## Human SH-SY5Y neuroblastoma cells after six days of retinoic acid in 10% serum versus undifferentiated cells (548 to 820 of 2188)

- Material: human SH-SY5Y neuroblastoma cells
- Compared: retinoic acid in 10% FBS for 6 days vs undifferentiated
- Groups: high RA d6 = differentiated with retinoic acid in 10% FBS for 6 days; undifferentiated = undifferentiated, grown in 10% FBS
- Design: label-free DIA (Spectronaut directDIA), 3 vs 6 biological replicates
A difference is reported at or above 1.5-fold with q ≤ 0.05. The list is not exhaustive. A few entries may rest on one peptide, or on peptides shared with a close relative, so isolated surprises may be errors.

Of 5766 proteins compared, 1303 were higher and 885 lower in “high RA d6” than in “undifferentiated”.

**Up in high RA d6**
GAP43 (Neuromodulin): 3.3x, q=4e-05; STT3A (Dolichyl-diphosphooligosaccharide--protein glycosyltransferase subunit STT3A): 3.3x, q=0.006; PREB (Guanine nucleotide-exchange factor SEC12): 3.3x, q=0.003; ASS1 (Argininosuccinate synthase): 3.3x, q=0.04; MGST3 (Glutathione S-transferase 3, mitochondrial): 3.3x, q=0.009; TSPO (Translocator protein): 3.3x, q=0.008; MAVS (Mitochondrial antiviral-signaling protein): 3.3x, q=0.0002; PLXNB1 (Plexin-B1): 3.3x, q=0.008; JUND (Transcription factor JunD): 3.3x, q=0.006; SACM1L (Phosphatidylinositol-3-phosphatase SAC1): 3.2x, q=0.009; YBX2 (Y-box-binding protein 2): 3.2x, q=0.009; SIPA1 (Signal-induced proliferation-associated protein 1): 3.2x, q=0.008; GGT7 (Glutathione hydrolase 7): 3.2x, q=0.006; PLA2G15 (Lysosomal phospholipase A and acyltransferase): 3.2x, q=0.001; IGLON5 (IgLON family member 5): 3.2x, q=0.0003; MRC2 (C-type mannose receptor 2): 3.2x, q=0.0002; RAP1A (Ras-related protein Rap-1A): 3.2x, q=0.0002; TMUB1 (Transmembrane and ubiquitin-like domain-containing protein 1): 3.2x, q=0.04; SNAP25 (Synaptosomal-associated protein 25): 3.2x, q=0.0002; CEPT1 (Choline/ethanolaminephosphotransferase 1): 3.2x, q=0.02; FAM210A (Protein FAM210A): 3.2x, q=0.002; GUSB (Beta-glucuronidase): 3.2x, q=0.0002; PNPLA6 (Patatin-like phospholipase domain-containing protein 6): 3.2x, q=0.007; LMBR1L/LMBR1 (Protein LMBR1L): 3.2x, q=0.03; SLC39A9 (Zinc transporter ZIP9): 3.2x, q=0.04; TFB1M (Dimethyladenosine transferase 1, mitochondrial): 3.2x, q=3e-05; NEU1 (Sialidase-1): 3.2x, q=0.03; DAD1 (Dolichyl-diphosphooligosaccharide--protein glycosyltransferase subunit DAD1): 3.2x, q=0.01.
BCAP31 (B-cell receptor-associated protein 31): 3.2x, q=0.009; DPM3 (Dolichol-phosphate mannosyltransferase subunit 3): 3.2x, q=0.0001; SYT11 (Synaptotagmin-11): 3.2x, q=0.001; EPB41L2 (Band 4.1-like protein 2): 3.2x, q=0.02; ACSF2 (Medium-chain acyl-CoA ligase ACSF2, mitochondrial): 3.2x, q=0.01; TEX2 (Testis-expressed protein 2): 3.2x, q=0.04; AMT (Aminomethyltransferase, mitochondrial): 3.2x, q=0.0001; SEC61A2 (Protein transport protein Sec61 subunit alpha isoform 2): 3.2x, q=0.02; NDUFC2 (NADH dehydrogenase [ubiquinone] 1 subunit C2): 3.2x, q=0.001; LSAMP (Limbic system-associated membrane protein): 3.2x, q=0.002; MBOAT2 (Membrane-bound glycerophospholipid O-acyltransferase 2): 3.2x, q=0.02; ISOC2 (Isochorismatase domain-containing protein 2): 3.2x, q=0.001; SLC4A7 (Anion exchange protein): 3.1x, q=0.001; ATP13A1 (Endoplasmic reticulum transmembrane helix translocase): 3.1x, q=0.004; COX20 (Cytochrome c oxidase assembly protein COX20, mitochondrial): 3.1x, q=0.0006; ACSL3 (Fatty acid CoA ligase Acsl3): 3.1x, q=0.002; RDH14 (Retinol dehydrogenase 14): 3.1x, q=0.001; FCGRT (IgG receptor FcRn large subunit p51): 3.1x, q=0.004; WARS2 (Tryptophan--tRNA ligase, mitochondrial): 3.1x, q=0.003; FAM20B (Glycosaminoglycan xylosylkinase): 3.1x, q=0.003; MAN2B1 (Lysosomal alpha-mannosidase): 3.1x, q=0.0001; METTL15 (12S rRNA N(4)-cytidine methyltransferase METTL15): 3.1x, q=0.006; MMP2 (72 kDa type IV collagenase): 3.1x, q=0.0002; CMC1 (COX assembly mitochondrial protein homolog): 3.1x, q=0.002; CD58 (Lymphocyte function-associated antigen 3): 3.1x, q=0.004; THEM4 (Acyl-coenzyme A thioesterase THEM4): 3.1x, q=0.002; SCG3 (Secretogranin-3): 3.1x, q=0.0005; B3GAT3 (Galactosylgalactosylxylosylprotein 3-beta-glucuronosyltransferase 3): 3.1x, q=0.0004.
MTARC1 (Mitochondrial amidoxime-reducing component 1): 3.1x, q=0.002; GPNMB (Transmembrane glycoprotein NMB): 3.1x, q=0.05; GNAZ (Guanine nucleotide-binding protein G(z) subunit alpha): 3.1x, q=0.0003; STRA6 (Receptor for retinol uptake STRA6): 3.1x, q=0.0002; LETMD1 (LETM1 domain-containing protein 1): 3.1x, q=0.01; NDUFB7 (NADH dehydrogenase [ubiquinone] 1 beta subcomplex subunit 7): 3.1x, q=0.0003; NOTCH2 (Neurogenic locus notch homolog protein 2): 3.1x, q=0.0001; SLC25A20 (Mitochondrial carnitine/acylcarnitine carrier protein): 3.1x, q=0.0002; CYB5R3 (NADH-cytochrome b5 reductase 3): 3.1x, q=0.0008; KDSR (3-ketodihydrosphingosine reductase): 3x, q=0.01; IER3IP1 (Immediate early response 3-interacting protein 1): 3x, q=0.01; DOCK6 (Dedicator of cytokinesis protein 6): 3x, q=0.002; PIGS (GPI-anchor transamidase component PIGS): 3x, q=0.0009; APOO (MICOS complex subunit MIC26): 3x, q=0.0001; IDUA (Alpha-L-iduronidase): 3x, q=0.004; IGFBPL1 (Insulin-like growth factor-binding protein-like 1): 3x, q=0.004; HACD3 (Very-long-chain (3R)-3-hydroxyacyl-CoA dehydratase 3): 3x, q=0.01; SLC38A10 (Solute carrier family 38 member 10): 3x, q=0.002; NME6 (Nucleoside diphosphate kinase 6): 3x, q=0.003; B2M (Beta-2-microglobulin): 3x, q=0.003; UBE2J1 (Ubiquitin-conjugating enzyme E2 J1): 3x, q=0.005; TMEM126B (Complex I assembly factor TMEM126B, mitochondrial): 3x, q=0.003; ARSK (Arylsulfatase K): 3x, q=0.002; CYBC1 (Cytochrome b-245 chaperone 1): 3x, q=0.002; DHCR7 (7-dehydrocholesterol reductase): 3x, q=0.006; CERS6 (Ceramide synthase 6): 3x, q=0.02; RRAS (Ras-related protein R-Ras): 3x, q=0.0002; FKBP11 (Peptidyl-prolyl cis-trans isomerase FKBP11): 3x, q=0.006.
DPP6 (A-type potassium channel modulatory protein DPP6): 3x, q=0.02; PTGFRN (Prostaglandin F2 receptor negative regulator): 3x, q=0.0001; MPZL1 (Myelin protein zero-like protein 1): 3x, q=0.007; GLIPR2 (Golgi-associated plant pathogenesis-related protein 1): 3x, q=0.0004; SFXN3 (Sideroflexin-3): 3x, q=0.0001; CHST14 (Carbohydrate sulfotransferase 14): 3x, q=0.0002; NAT14 (Probable N-acetyltransferase 14): 3x, q=0.01; NNMT (Nicotinamide N-methyltransferase): 3x, q=0.0002; ALDH3A2 (Aldehyde dehydrogenase family 3 member A2): 3x, q=0.0007; OSTC (Oligosaccharyltransferase complex subunit OSTC): 2.9x, q=0.006; ZDHHC13 (Palmitoyltransferase ZDHHC13): 2.9x, q=0.003; MFF (Mitochondrial fission factor): 2.9x, q=0.002; TBC1D10B (TBC1 domain family member 10B): 2.9x, q=0.002; LMAN2L (VIP36-like protein): 2.9x, q=0.01; NDUFA12 (NADH dehydrogenase [ubiquinone] 1 alpha subcomplex subunit 12): 2.9x, q=0.0002; CANX (Calnexin): 2.9x, q=0.004; XPNPEP3 (Xaa-Pro aminopeptidase 3): 2.9x, q=0.006; HSDL1 (Inactive hydroxysteroid dehydrogenase-like protein 1): 2.9x, q=4e-05; TANC2 (Protein TANC2): 2.9x, q=0.005; ARHGAP11A-SCG5 (Neuroendocrine protein 7B2): 2.9x, q=0.03; ITGB1 (Integrin beta-1): 2.9x, q=4e-05; SCCPDH (Saccharopine dehydrogenase-like oxidoreductase): 2.9x, q=8e-06; BLVRB (Flavin reductase (NADPH)): 2.9x, q=0.004; RABAC1 (Prenylated Rab acceptor protein 1): 2.9x, q=0.004; PDK3 ([Pyruvate dehydrogenase (acetyl-transferring)] kinase isozyme 3, mitochondrial): 2.9x, q=0.01; ESYT2 (Extended synaptotagmin-2): 2.9x, q=0.003; NUDT6 (Nucleoside diphosphate-linked moiety X motif 6): 2.9x, q=0.009; PDF (Peptide deformylase, mitochondrial): 2.9x, q=0.04.
EPHX1 (Epoxide hydrolase 1): 2.9x, q=0.002; ITM2B (Integral membrane protein 2B): 2.9x, q=0.04; GPAM (Glycerol-3-phosphate acyltransferase 1, mitochondrial): 2.9x, q=0.01; HS2ST1 (Heparan sulfate 2-O-sulfotransferase 1): 2.9x, q=0.001; NPC2 (NPC intracellular cholesterol transporter 2): 2.9x, q=0.005; ACAD11 (Acyl-CoA dehydrogenase family member 11): 2.9x, q=0.002; HLA-A (HLA class I histocompatibility antigen, A alpha chain): 2.9x, q=9e-05; UQCC1 (Ubiquinol-cytochrome c reductase complex assembly factor 1): 2.9x, q=0.001; MCAM (Cell surface glycoprotein MUC18): 2.9x, q=0.0003; TMEM63B (Mechanosensitive cation channel TMEM63B): 2.9x, q=0.002; HEXB (Beta-hexosaminidase subunit beta): 2.9x, q=0.0009; SLC25A6 (ADP/ATP translocase 3): 2.9x, q=8e-06; PRORP (Mitochondrial ribonuclease P catalytic subunit): 2.9x, q=0.002; CST3 (Cystatin-C): 2.9x, q=0.02; PODXL2 (Podocalyxin-like protein 2): 2.9x, q=0.01; ATP2A2 (Sarcoplasmic/endoplasmic reticulum calcium ATPase 2): 2.8x, q=0.02; GNG7 (Guanine nucleotide-binding protein G(I)/G(S)/G(O) subunit gamma-7): 2.8x, q=0.002; RNASET2 (Ribonuclease T2): 2.8x, q=0.004; COL6A2 (Collagen alpha-2(VI) chain): 2.8x, q=0.006; HK1 (Hexokinase-1): 2.8x, q=0.0001; DNAJC3 (DnaJ homolog subfamily C member 3): 2.8x, q=0.002; DNAJC19 (Mitochondrial import inner membrane translocase subunit TIM14): 2.8x, q=0.0003; FUNDC2 (FUN14 domain-containing protein 2): 2.8x, q=0.005; APOOL (MICOS complex subunit MIC27): 2.8x, q=0.0009.

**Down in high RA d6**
SSRP1 (FACT complex subunit SSRP1): 2x, q=9e-05; NUDC (Nuclear migration protein nudC): 2x, q=1e-05; TATDN1 (Deoxyribonuclease TATDN1): 2x, q=0.0001; WDHD1 (WD repeat and HMG-box DNA-binding protein 1): 2x, q=0.009; CCDC6 (Coiled-coil domain-containing protein 6): 2x, q=0.0001; WDR4 (tRNA (guanine-N(7)-)-methyltransferase non-catalytic subunit WDR4): 2x, q=0.003; HAUS6 (HAUS augmin-like complex subunit 6): 1.9x, q=0.003; EIF4E (Eukaryotic translation initiation factor 4E): 1.9x, q=3e-05; NCL (Nucleolin): 1.9x, q=0.0002; NRCAM (Neuronal cell adhesion molecule): 1.9x, q=9e-05; EIF4A1 (Eukaryotic initiation factor 4A-I): 1.9x, q=4e-05; RPS21 (Small ribosomal subunit protein eS21): 1.9x, q=9e-05; PPA1 (Inorganic pyrophosphatase): 1.9x, q=4e-05; PPFIBP1 (Liprin-beta-1): 1.9x, q=0.005; NCAPD2 (Condensin complex subunit 1): 1.9x, q=0.0007; STMN2 (Stathmin-2): 1.9x, q=0.002; PBDC1 (Protein PBDC1): 1.9x, q=3e-05; AHSA1 (Activator of 90 kDa heat shock protein ATPase homolog 1): 1.9x, q=3e-05; CDK6 (Cyclin-dependent kinase 6): 1.9x, q=0.0008; RPL39/RPL39P5 (Large ribosomal subunit protein eL39): 1.9x, q=0.001; HGH1 (Protein HGH1 homolog): 1.9x, q=0.0002; DRAP1 (Dr1-associated corepressor): 1.9x, q=0.0003; MED4 (Mediator of RNA polymerase II transcription subunit 4): 1.9x, q=0.006; ZBTB8OS (Protein archease): 1.9x, q=0.009; PEPD (Xaa-Pro dipeptidase): 1.9x, q=0.0001; NOP16 (Nucleolar protein 16): 1.9x, q=0.0002.
ILKAP (Integrin-linked kinase-associated serine/threonine phosphatase 2C): 1.9x, q=0.0003; YJU2 (Splicing factor YJU2): 1.9x, q=0.02; RPS16 (Small ribosomal subunit protein uS9): 1.9x, q=0.0006; RPL23A (Large ribosomal subunit protein uL23): 1.9x, q=0.0002; PITHD1 (PITH domain-containing protein 1): 1.9x, q=0.003; TDP2 (Tyrosyl-DNA phosphodiesterase 2): 1.9x, q=0.002; RPL27 (Large ribosomal subunit protein eL27): 1.9x, q=0.0006; SMYD5 (Protein-lysine N-trimethyltransferase SMYD5): 1.9x, q=0.001; CIP2A (Protein CIP2A): 1.9x, q=0.01; STAT5B (Signal transducer and activator of transcription 5B): 1.9x, q=0.001; RBBP9 (Serine hydrolase RBBP9): 1.9x, q=0.0004; NASP (Nuclear autoantigenic sperm protein): 1.9x, q=0.0001; EIF1AX (Eukaryotic translation initiation factor 1A, X-chromosomal): 1.9x, q=0.001; NCAPG (Condensin complex subunit 3): 1.9x, q=0.0008; PCNA (Proliferating cell nuclear antigen): 1.9x, q=0.0001; AATF (Protein AATF): 1.9x, q=0.003; USP13 (Ubiquitin carboxyl-terminal hydrolase 13): 1.9x, q=0.002; MTHFD2 (Bifunctional methylenetetrahydrofolate dehydrogenase/cyclohydrolase, mitochondrial): 1.9x, q=0.006; FHL2 (Four and a half LIM domains protein 2): 1.9x, q=0.02; CRKL (Crk-like protein): 1.9x, q=3e-05; CBS (Cystathionine beta-synthase): 1.9x, q=3e-05; ZNF428 (Zinc finger protein 428): 1.9x, q=0.0003; KPTN (KICSTOR complex protein kaptin): 1.9x, q=0.003; YTHDF2 (YTH domain-containing family protein 2): 1.9x, q=7e-05; TXNL1 (Thioredoxin-like protein 1): 1.9x, q=7e-05; UBFD1 (Ubiquitin domain-containing protein UBFD1): 1.9x, q=8e-05.
MEMO1 (Protein MEMO1): 1.9x, q=0.001; LDHB (L-lactate dehydrogenase B chain): 1.9x, q=2e-05; LARP7 (La-related protein 7): 1.9x, q=0.005; GINS3 (DNA replication complex GINS protein PSF3): 1.9x, q=0.0005; C1orf198 (Uncharacterized protein C1orf198): 1.9x, q=0.001; HTATSF1 (17S U2 SnRNP complex component HTATSF1): 1.9x, q=0.002; RPS2 (Small ribosomal subunit protein uS5): 1.9x, q=0.0003; ADSL (Adenylosuccinate lyase): 1.9x, q=0.0003; IRS2 (Insulin receptor substrate 2): 1.9x, q=0.002; PPP3R1 (Calcineurin subunit B type 1): 1.9x, q=0.01; TKT (Transketolase): 1.9x, q=2e-05; RPS7 (Small ribosomal subunit protein eS7): 1.9x, q=0.001; ATIC (Bifunctional purine biosynthesis protein ATIC): 1.9x, q=4e-05; NSA2 (Ribosome biogenesis protein NSA2 homolog): 1.9x, q=0.0002; WDR12 (Ribosome biogenesis protein WDR12): 1.9x, q=3e-05; UCK2 (Uridine-cytidine kinase 2): 1.9x, q=0.0006; GAR1 (H/ACA ribonucleoprotein complex subunit 1): 1.9x, q=0.0001; TP53I3 (Quinone oxidoreductase PIG3): 1.9x, q=0.001; RPS4X (Small ribosomal subunit protein eS4, X isoform): 1.9x, q=0.0003; DNTTIP2 (Deoxynucleotidyltransferase terminal-interacting protein 2): 1.9x, q=0.0002; FDPS (Farnesyl pyrophosphate synthase): 1.9x, q=4e-05; ABLIM1 (Actin-binding LIM protein 1): 1.9x, q=0.003; POLR3K (DNA-directed RNA polymerase III subunit RPC10): 1.9x, q=0.0006; ASF1B (Histone chaperone ASF1B): 1.9x, q=0.0001; GPN3 (GPN-loop GTPase 3): 1.9x, q=0.001; NAA10 (N-alpha-acetyltransferase 10): 1.9x, q=9e-05.
SAE1 (SUMO-activating enzyme subunit 1): 1.9x, q=3e-05; TCOF1 (Treacle protein): 1.9x, q=3e-05; UTP25 (U3 small nucleolar RNA-associated protein 25 homolog): 1.9x, q=0.0007; RPL29 (Large ribosomal subunit protein eL29): 1.9x, q=0.001; PNISR (Arginine/serine-rich protein PNISR): 1.9x, q=0.005; STRAP (Serine-threonine kinase receptor-associated protein): 1.8x, q=2e-05; TTLL12 (Tubulin--tyrosine ligase-like protein 12): 1.8x, q=0.0003; ITPA (Inosine triphosphate pyrophosphatase): 1.8x, q=0.0008; PCNP (PEST proteolytic signal-containing nuclear protein): 1.8x, q=0.0002; FUBP1 (Far upstream element-binding protein 1): 1.8x, q=7e-05; PEBP1 (Phosphatidylethanolamine-binding protein 1): 1.8x, q=3e-05; NHERF1 (Na(+)/H(+) exchange regulatory cofactor NHE-RF1): 1.8x, q=3e-05; EBNA1BP2 (Probable rRNA-processing protein EBP2): 1.8x, q=0.0002; PDLIM4 (PDZ and LIM domain protein 4): 1.8x, q=0.002; ELP1 (Elongator complex protein 1): 1.8x, q=8e-05; PPP2R2A (Serine/threonine-protein phosphatase 2A 55 kDa regulatory subunit B alpha isoform): 1.8x, q=0.0004; GSKIP (GSK3B-interacting protein): 1.8x, q=0.003; TRIM26 (Tripartite motif-containing protein 26): 1.8x, q=0.05; UBE2S (Ubiquitin-conjugating enzyme E2 S): 1.8x, q=0.02; CWF19L1 (CWF19-like protein 1): 1.8x, q=0.006; CALM1/CALM2/CALM3 (Calmodulin-1): 1.8x, q=0.0005; MTAP (S-methyl-5'-thioadenosine phosphorylase): 1.8x, q=0.0004; ARL2BP (ADP-ribosylation factor-like protein 2-binding protein): 1.8x, q=0.05; ANXA5 (Annexin A5): 1.8x, q=0.0002; TPGS1 (Tubulin polyglutamylase complex subunit 1): 1.8x, q=0.01; ANP32E (Acidic leucine-rich nuclear phosphoprotein 32 family member E): 1.8x, q=0.005.
EIF3E (Eukaryotic translation initiation factor 3 subunit E): 1.8x, q=0.0002; PAIP1 (Polyadenylate-binding protein-interacting protein 1): 1.8x, q=0.0003; DDI2 (Protein DDI1 homolog 2): 1.8x, q=0.001; EDF1 (Endothelial differentiation-related factor 1): 1.8x, q=0.001; HAUS3 (HAUS augmin-like complex subunit 3): 1.8x, q=0.006; ACAT2 (Acetyl-CoA acetyltransferase, cytosolic): 1.8x, q=0.0002; COMMD3 (COMM domain-containing protein 3): 1.8x, q=0.004; RPL26 (Large ribosomal subunit protein uL24): 1.8x, q=0.0006; USP15 (Ubiquitin carboxyl-terminal hydrolase 15): 1.8x, q=0.008; HDGFL2 (Hepatoma-derived growth factor-related protein 2): 1.8x, q=0.0003; RNASEH2A (Ribonuclease H2 subunit A): 1.8x, q=0.0001; G3BP1 (Ras GTPase-activating protein-binding protein 1): 1.8x, q=0.0003; MCM6 (DNA replication licensing factor MCM6): 1.8x, q=0.002; RTL1 (Retrotransposon-like protein 1): 1.8x, q=0.0009; TTC1 (Tetratricopeptide repeat protein 1): 1.8x, q=7e-05; RPL31 (Large ribosomal subunit protein eL31): 1.8x, q=0.0007; RNF14 (E3 ubiquitin-protein ligase RNF14): 1.8x, q=0.003; GNL3 (Guanine nucleotide-binding protein-like 3): 1.8x, q=0.0002; PRDX1 (Peroxiredoxin-1): 1.8x, q=4e-05; RAMACL/RAMAC (RNA guanine-N7 methyltransferase-activating subunit-like protein): 1.8x, q=0.003; DDX20 (Probable ATP-dependent RNA helicase DDX20): 1.8x, q=0.002; RPS11 (Small ribosomal subunit protein uS17): 1.8x, q=0.001; ZNRD2 (Protein ZNRD2): 1.8x, q=7e-05; RANBP3 (Ran-binding protein 3): 1.8x, q=0.0003; ELP2 (Elongator complex protein 2): 1.8x, q=0.0006; UBE2T (Ubiquitin-conjugating enzyme E2 T): 1.8x, q=0.002.
SIRT1 (NAD-dependent protein deacetylase sirtuin-1): 1.8x, q=0.002; PDRG1 (p53 and DNA damage-regulated protein 1): 1.8x, q=0.007; RNF113A (E3 ubiquitin-protein ligase RNF113A): 1.8x, q=0.006; COPZ1 (Coatomer subunit zeta-1): 1.8x, q=0.004; RMI1 (RecQ-mediated genome instability protein 1): 1.8x, q=0.03; EIF3B (Eukaryotic translation initiation factor 3 subunit B): 1.8x, q=0.0001; SMC2 (Structural maintenance of chromosomes protein 2): 1.8x, q=0.002.